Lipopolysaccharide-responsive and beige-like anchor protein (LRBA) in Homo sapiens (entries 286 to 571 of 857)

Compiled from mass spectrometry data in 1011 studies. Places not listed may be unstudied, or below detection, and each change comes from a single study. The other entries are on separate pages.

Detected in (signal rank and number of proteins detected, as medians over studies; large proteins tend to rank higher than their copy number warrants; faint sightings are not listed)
- HEK293T cells — #1700 of 5600 (38 studies, middle half 1200 to 2400)
- activated CD4+ T cells — #1300 of 3400 (1 study)
- Calu-3 cells — #1900 of 7400 (2 studies, 1900 to 2000)
- 293T cells — #1700 of 5400 (2 studies, 1500 to 1800)
- vertebra bone marrow — #1700 of 5400 (1 study)
- pericytes — #1800 of 6500 (1 study)
- HaCaT cells (Homo sapiens with Human alphaherpesvirus 1) — #1700 of 5800 (1 study)
- tubulointerstitium — #820 of 1300 (1 study)
- right atrium — #1600 of 5200 (2 studies, 1600 to 1700)
- pelvis — #1700 of 5400 (1 study)
- UPMM3 cells — #1300 of 3200 (1 study)
- CD3+ T cells — #1300 of 3100 (1 study)
- esophagus — #1300 of 3400 (5 studies, 610 to 1900)
- CHP-212 cells — #1000 of 1900 (1 study)
- PL-21 cells — #1700 of 5700 (1 study)
- colon cancer cells — #1800 of 6100 (1 study)
- regulatory T cells — #1300 of 3100 (1 study)
- Huh7 cells — #2000 of 7600 (7 studies, 1500 to 3800)
- pleura — #1700 of 5500 (1 study)
- air-liquid interface bronchial epithelial cultures (Homo sapiens with Rhinovirus C) — #1000 of 1900 (1 study)
- HSB-2 cells — #1300 of 3300 (1 study)
- iPSC-derived astrocytes (Homo sapiens with JC polyomavirus) — #2000 of 7600 (1 study)
- IGROV1 cells — #1700 of 5200 (1 study)
- thrombus — #990 of 1800 (2 studies, 360 to 1600)
- breast — #1900 of 6600 (2 studies, 1000 to 2800)
- EOL-1 cells — #1800 of 5900 (1 study)
- liver — #1600 of 4700 (19 studies, middle half 1300 to 2500)
- occipital artery — #1500 of 4200 (1 study)
- adrenal gland — #1900 of 6300 (3 studies, 1700 to 2200)
- exocrine pancreas parenchyma — #1200 of 2500 (1 study)
- SUIT-2.028 cells — #1000 of 1700 (1 study)
- N/TERT keratinocytes — #1600 of 4700 (1 study)
- HPNE cells — #1700 of 4900 (1 study)
- HAP1 cells — #2000 of 7100 (11 studies, middle half 1200 to 2900)
- fibroblasts (Homo sapiens with human cytomegalovirus) — #1900 of 6600 (1 study)
- OVSAHO cells — #1700 of 5000 (1 study)
- UPMD2 cells — #1400 of 3200 (1 study)
- CD4+ CAR-T cells — #1700 of 5100 (1 study)
- QH cells — #1400 of 3500 (1 study)
- iPSC-derived neurons — #2000 of 6900 (5 studies, 1500 to 5000)
- HEK293A cells — #1600 of 4400 (1 study)
- bone marrow mesenchymal stem cells — #2000 of 7100 (1 study)
- iPSC-derived myoblasts — #1800 of 5700 (1 study)
- hepatocytes — #1500 of 3500 (5 studies, 1300 to 1700)
- vertebra — #1800 of 5700 (1 study)
- T cells — #1500 of 3900 (6 studies, 1200 to 2000)
- esophageal epithelium — #1200 of 2500 (1 study)
- HEK293 cells — #2000 of 6600 (39 studies, middle half 1400 to 2700)
- B cells — #1300 of 2900 (3 studies, 180 to 1400)
- H460 cells — #2000 of 6500 (1 study)
- iPSC-derived neuronal cells — #2200 of 7600 (1 study)
- HepG2 cells — #1900 of 5800 (21 studies, middle half 1100 to 2700)
- pancreatic cancer cells — #2000 of 6300 (3 studies, 1700 to 2300)
- CaOV3 cells — #1800 of 5000 (1 study)
- A549 cells (Homo sapiens with Severe acute respiratory syndrome coronavirus 2) — #1900 of 6000 (2 studies, 1500 to 2400)
- skull — #1800 of 5100 (1 study)
- sputum — #1100 of 2000 (1 study)
- HaCaT cells — #2100 of 7100 (4 studies, 1400 to 2900)
- hTERT RPE-1 cells — #2100 of 7100 (3 studies, 1000 to 2400)
- A1847 cells — #1700 of 4400 (1 study)
- CCRF-CEM cells — #1500 of 3600 (1 study)
- LOUCY cells — #1500 of 3600 (1 study)
- neural progenitor cells — #2200 of 7500 (2 studies, 600 to 3800)
- conventional CD4+ T cells — #1400 of 3000 (1 study)
- A549-ACE2 cells (Homo sapiens with Severe acute respiratory syndrome coronavirus 2) — #1900 of 5700 (3 studies, 970 to 2500)
- choroid plexus organoids — #2000 of 6300 (1 study)
- Ramos cells — #1700 of 4500 (3 studies, 1500 to 1700)
- liver metastasis — #2200 of 7000 (1 study)
- intermediate monocytes — #1700 of 4100 (1 study)
- ABC-1 cells — #1500 of 3300 (1 study)
- OVCAR-3 cells — #2400 of 8700 (2 studies, 2000 to 2900)
- iPSC-derived cardiomyocytes — #2100 of 6400 (4 studies, 1600 to 2200)
- left atrium — #1900 of 5300 (1 study)
- HD-MB03 cells — #1700 of 4300 (2 studies, 1600 to 1800)
- jejunal mucosa — #2100 of 6400 (1 study)
- DLD-1 cells — #1600 of 3800 (7 studies, 490 to 4300)
- lymphoma cell lines — #2500 of 9100 (1 study)
- pericytes (Homo sapiens with Severe acute respiratory syndrome coronavirus 2) — #2100 of 6500 (1 study)
- MM.1S cells — #2000 of 5600 (8 studies, middle half 1700 to 2100)
- PC-3 and PC-3M cells — #1400 of 2600 (1 study)
- A549-ACE2 cells — #2000 of 5700 (3 studies, 1000 to 2500)
- pericytes (Homo sapiens with Human immunodeficiency virus 1 with Severe acute respiratory syndrome coronavirus 2) — #2100 of 6500 (1 study)
- CD8+ T cell clones — #1400 of 2800 (1 study)
- A549 cells — #2200 of 6700 (22 studies, middle half 1500 to 2700)
- Huh7 cells (Homo sapiens with SARS coronavirus) — #2200 of 6500 (1 study)
- medulloblastoma — #2400 of 7700 (2 studies, 1800 to 3000)
- CD8+ T cells — #1400 of 2600 (3 studies, 1300 to 2000)
- OCI-AML2 cells — #2100 of 6100 (1 study)
- imBMEP-A cells — #1600 of 3500 (1 study)
- DAOY cells — #2300 of 7000 (1 study)
- KG-1 cells — #2100 of 6000 (1 study)
- Expi293F cells — #1600 of 3400 (1 study)
- LM3 cells — #2000 of 5300 (1 study)
- KG-1a cells — #2100 of 6000 (1 study)
- testis — #2100 of 5700 (1 study)
- 1BR3-hTERT cells — #2400 of 7400 (1 study)
- SW480 cells — #2300 of 6700 (6 studies, 370 to 3400)
- KMS-34 cells — #1900 of 4700 (1 study)
- SIG-M5 cells — #2100 of 5800 (1 study)
- tonsil — #2000 of 5000 (1 study)
- bronchoalveolar lavage fluid — #1900 of 4600 (1 study)
- OCI-AML3 cells — #2200 of 6000 (1 study)
- MOLT-16 cells — #1600 of 3400 (1 study)
- granulosa cells — #2000 of 5200 (2 studies, 1400 to 2600)
- MUTZ-3 cells — #1800 of 4200 (1 study)
- glioma stem cells — #2400 of 7000 (3 studies, 2200 to 4900)
- brain microvascular endothelial cells — #2000 of 4900 (5 studies, 1500 to 2600)
- foreskin fibroblasts — #2400 of 7200 (1 study)
- keratinocytes — #1800 of 4100 (6 studies, 1400 to 2200)
- RPE1 cells — #1900 of 4600 (3 studies, 1000 to 2800)
- SK-N-BE(2) cells — #2300 of 6600 (2 studies, 2300 to 2400)
- type 1 skeletal muscle fibers — #1300 of 1900 (1 study)
- left ventricle — #2200 of 5600 (4 studies, 1300 to 3400)
- lentoid bodies — #2700 of 8700 (1 study)
- iPSC-derived cardiomyocyte differentiation culture — #1900 of 4400 (1 study)
- Panc-1 cells — #2400 of 6600 (5 studies, 1400 to 4200)
- A549 cells (Homo sapiens with Human adenovirus C serotype 5) — #2200 of 5600 (1 study)
- HLE-B3 cells — #2000 of 4600 (1 study)
- skin-derived mast cells — #1900 of 4100 (1 study)
- LUHMES cells — #2000 of 4700 (2 studies)
- SiHa cells (Homo sapiens with Human papillomavirus type 16) — #1800 of 3900 (1 study)
- Mast97 cells — #2700 of 8700 (1 study)
- jejunal enterocytes — #2300 of 6200 (1 study)
- H4 neuroglioma cells — #1700 of 3500 (1 study)
- skin tumor — #2400 of 6500 (1 study)
- OCI-AML5 cells — #2300 of 5900 (1 study)
- gingival crevicular fluid (Homo sapiens with microbial community) — #1500 of 2500 (1 study)
- MM6 cells — #2300 of 5900 (1 study)
- podocytes — #1500 of 2400 (1 study)
- MOLM-13 cells — #2600 of 7600 (2 studies, 1900 to 3200)
- kidney organoids — #1800 of 3800 (2 studies, 920 to 2800)
- ACHN cells — #1700 of 3400 (1 study)
- cancer-associated fibroblasts — #2500 of 6700 (2 studies, 1100 to 3800)
- skin organoid epidermis — #2500 of 7100 (1 study)
- umbilical vein endothelial cells — #2300 of 5900 (3 studies, 1000 to 3100)
- oral squamous cell carcinoma — #2000 of 4600 (1 study)
- LX-2 cells — #2600 of 7300 (2 studies, 1400 to 3800)
- hCMEC/D3 cells — #2300 of 5500 (2 studies, 1500 to 3000)
- Flp-In 293 cells — #2700 of 7700 (1 study)
- Huh7 cells (Homo sapiens with Severe acute respiratory syndrome coronavirus 2) — #2400 of 5900 (2 studies, 2200 to 2500)
- U251 cells — #2500 of 6600 (2 studies, 1800 to 3200)
- PL45 cells — #1500 of 2500 (1 study)
- KM12C cells — #2500 of 6800 (1 study)
- AML cells — #2400 of 5800 (4 studies, 1900 to 3000)
- tear fluid — #1700 of 3100 (3 studies, 850 to 1900)
- AML blasts — #2400 of 5800 (2 studies, 2200 to 2500)
- pancreatic β-like cell spheroids — #1500 of 2400 (1 study)
- proximal tubular epithelial cells — #2500 of 6400 (1 study)
- AGS cells — #2300 of 5300 (3 studies, 1300 to 2500)
- KYSE-270 cells — #2800 of 8300 (1 study)
- interventricular septum — #2300 of 5400 (1 study)
- GAMG cells — #2600 of 7000 (2 studies, 2500 to 2700)
- Mono-Mac-6 cells — #2400 of 6000 (1 study)
- articular chondrocytes — #2700 of 7200 (1 study)
- induced neurons — #2700 of 7600 (3 studies, 1300 to 2700)
- blood neutrophils — #2000 of 4100 (6 studies, 1300 to 2700)
- UMRC-2 cells — #1500 of 2400 (1 study)
- stem cell-derived islets — #2200 of 4700 (1 study)
- epidermis of skin equivalent — #1900 of 3700 (1 study)
- SCaBER cells — #2300 of 5400 (1 study)
- H1299 cells — #2700 of 7300 (3 studies, 1500 to 2900)
- THP-1 cells — #2500 of 6100 (7 studies, 1400 to 4200)
- CHME3 cells — #2000 of 3800 (1 study)
- H1944 cells — #1700 of 2700 (1 study)
- umbilical cord blood — #1500 of 2200 (1 study)
- bile duct — #2200 of 4600 (1 study)
- spleen — #1800 of 3200 (1 study)
- meningioma — #1500 of 2100 (1 study)
- OPM-2 cells — #2900 of 8100 (1 study)
- iPSC-derived astrocytes — #2700 of 6900 (3 studies, 1800 to 3300)
- ascending colon — #1500 of 2300 (1 study)
- acute myeloid leukemia cells — #2100 of 4300 (1 study)
- EA.hy926 cells — #2900 of 7900 (2 studies, 2800 to 2900)
- brain endothelial cells — #3000 of 8500 (1 study)
- peripheral blood AML blasts — #2400 of 5500 (1 study)
- pheochromocytoma cells — #2000 of 3600 (1 study)
- alveolar type 2 epithelial cells — #1700 of 2600 (1 study)
- peripheral blood leukemia cells — #2500 of 5600 (3 studies, 2200 to 2900)
- NCI-H838 cells — #1800 of 3100 (1 study)
- RT-112 cells — #1700 of 2600 (2 studies, 1600 to 1800)
- rectal cancer — #2100 of 4000 (1 study)
- KARPAS-45 cells — #1900 of 3400 (1 study)
- ML-2 cells — #2500 of 5800 (1 study)
- HPDE cells — #1700 of 2500 (1 study)
- medulloblastoma tumor — #3000 of 8300 (1 study)
- hepatic stellate cells — #2700 of 6400 (1 study)
- U-937 cells — #2700 of 6400 (3 studies, 2100 to 3900)
- leukemic stem/progenitor cells — #2900 of 7800 (1 study)
- N/TERT-1 keratinocytes — #2800 of 6900 (1 study)
- perirhinal cortex — #2300 of 4900 (1 study)
- bladder cancer cell lines — #2300 of 4900 (1 study)
- right atrial appendage — #2100 of 3900 (1 study)
- SK-OV-3 cells — #2200 of 4400 (4 studies, 1300 to 3200)
- fibroblasts (Homo sapiens with Murine respirovirus) — #2900 of 7300 (1 study)
- HEL cells — #2500 of 5500 (1 study)
- fibroblasts — #2800 of 7000 (2 studies, 2700 to 3000)
- lung endothelial cells — #3200 of 8500 (1 study)
- KCNR cells — #3200 of 8700 (1 study)
- hepatocyte spheroids — #2000 of 3400 (2 studies, 2000 to 2100)
- A431 cells — #3100 of 7900 (3 studies, 2400 to 4600)
- A549-ACE2 cells (Homo sapiens with Severe acute respiratory syndrome-related coronavirus) — #2600 of 5700 (1 study)
- CD8+ CAR-T cells — #2800 of 6400 (1 study)
- AMO-1 cells — #2500 of 5300 (1 study)
- SH-SY5Y cells — #3000 of 7500 (11 studies, middle half 2400 to 3400)
- endothelial cells — #2300 of 4300 (1 study)
- cerebral organoids — #2700 of 6100 (6 studies, 940 to 3700)
- pancreatic stellate cells — #2300 of 4200 (1 study)
- SK-N-BE(2) cells (Homo sapiens with Human alphaherpesvirus 3) — #2600 of 5600 (1 study)
- prostate cancer cells — #3200 of 8400 (2 studies, 1800 to 4700)
- HFFF-TERT fibroblasts — #2900 of 6900 (2 studies, 2900 to 3000)
- MDA-MB-415 cells — #2200 of 4000 (1 study)
- C3A cells — #2100 of 3400 (1 study)
- luminal progenitor cells — #2700 of 5800 (1 study)
- Caki-2 cells — #2000 of 3300 (1 study)
- MIA PaCa-2 cells — #2800 of 6100 (7 studies, 1100 to 3600)
- olfactory mucosa — #2100 of 3300 (1 study)
- brain organoids (Homo sapiens with Oropouche virus) — #2600 of 5200 (1 study)
- NCI-H1975 cells — #2600 of 5500 (2 studies, 2100 to 3200)
- MAST109 cells — #3300 of 8700 (1 study)
- monocyte-derived mature dendritic cells (Homo sapiens with Human alphaherpesvirus 2) — #2200 of 3800 (1 study)
- kidney endothelial cells — #3300 of 8500 (1 study)
- HFFF2 cells — #2900 of 6700 (1 study)
- KM12 cells — #2700 of 5500 (2 studies, 1200 to 4100)
- EGI-1 cells — #2700 of 5800 (1 study)
- 2102Ep cells — #2000 of 3200 (1 study)
- dermal fibroblasts — #2700 of 5700 (2 studies, 2500 to 2900)
- NB4 cells — #2500 of 4900 (2 studies, 2300 to 2800)
- endothelial colony forming cells — #3300 of 8300 (1 study)
- brainstem organoids — #2000 of 3000 (1 study)
- midbrain organoids — #2900 of 6300 (1 study)
- OV231 cells — #3100 of 7200 (1 study)
- 143B cells — #2400 of 4500 (1 study)
- MO3.13 cells — #2000 of 3100 (1 study)
- HFFF-TERT fibroblasts (Homo sapiens with Vaccinia virus) — #3000 of 6900 (2 studies)
- iPSC-derived podocytes — #2100 of 3400 (1 study)
- NT2-D1 cells — #2500 of 4800 (1 study)
- thymus — #2000 of 3100 (1 study)
- Huh1 cells — #2800 of 5900 (2 studies, 1600 to 4000)
- cerebellum — #2300 of 3800 (1 study)
- neural stem cells — #3400 of 8400 (2 studies, 2100 to 4700)
- JHOC-5 cells — #3100 of 6900 (2 studies, 2100 to 4000)
- paraganglioma — #2200 of 3500 (1 study)
- liver endothelial cells — #3400 of 8400 (1 study)
- HMC3 cells — #3400 of 8100 (2 studies, 2300 to 4400)
- endometrium — #2400 of 4000 (1 study)
- H226 cells — #2100 of 3100 (1 study)
- aortic endothelial cells — #3500 of 8600 (1 study)
- RPMI-8226 cells — #3000 of 6200 (2 studies, 2900 to 3000)
- HUVEC — #3000 of 6500 (5 studies, 2300 to 3900)
- differentiated neurons — #2100 of 3200 (1 study)
- RD cells — #3300 of 7700 (2 studies, 3100 to 3500)
- stem cell-derived cardiomyocyte aggregates — #2400 of 4000 (1 study)
- LPS141 cells — #3100 of 6600 (1 study)
- prefrontal cortex — #3500 of 8500 (1 study)
- A375 cells — #3500 of 8600 (2 studies, 2200 to 4800)
- VL-17A cells — #3000 of 6100 (1 study)
- heart left ventricle — #2100 of 3100 (5 studies, 270 to 2300)
- SeAx cells — #2300 of 3500 (1 study)
- TIG-3 cells — #3100 of 6700 (1 study)
- MD55A3 cells — #3400 of 7700 (1 study)
- Caki-1 cells — #2200 of 3400 (1 study)
- iPSC-derived macrophages — #3700 of 9100 (1 study)
- PEER cells — #2200 of 3400 (1 study)
- synovial fibroblasts — #3000 of 6000 (1 study)
- LP-1 cells — #3500 of 8100 (1 study)
- skin fibroblasts — #3100 of 6500 (2 studies, 1000 to 5300)
- BLM cells — #3400 of 7700 (1 study)
- cardiac microtissue — #2200 of 3300 (1 study)
- WM239A cells — #3300 of 7200 (1 study)
- MNT-1 cells — #3000 of 5800 (2 studies, 2200 to 3700)
- monocyte-derived macrophages — #3000 of 5800 (2 studies, 2700 to 3300)
- RCC4 cells — #3100 of 6300 (1 study)
- H4 cells — #2800 of 5100 (1 study)
- cerebral cortex — #3000 of 5600 (3 studies, 2600 to 3900)
- SK-MEL-147 cells — #3600 of 8000 (1 study)
- heart — #2600 of 4200 (3 studies, 650 to 2700)
- NCI-H2030 cells — #3000 of 5600 (2 studies)
- DU145 cells — #3200 of 6200 (2 studies, 3000 to 3400)
- HFF-1 cells — #3400 of 7200 (2 studies, 3100 to 3800)
- U2OS cells — #3400 of 7200 (6 studies, 640 to 4700)
- QBI-293 cells — #3400 of 7000 (1 study)
- 451Lu cells — #2600 of 4000 (1 study)
- bone marrow mesenchymal stromal cells — #3100 of 5800 (1 study)
- cardiac endothelial cells — #3700 of 8400 (1 study)
- glioblastoma cells — #3500 of 7200 (3 studies, 1300 to 3500)
- cardiac organoids — #2900 of 5000 (2 studies, 2100 to 3600)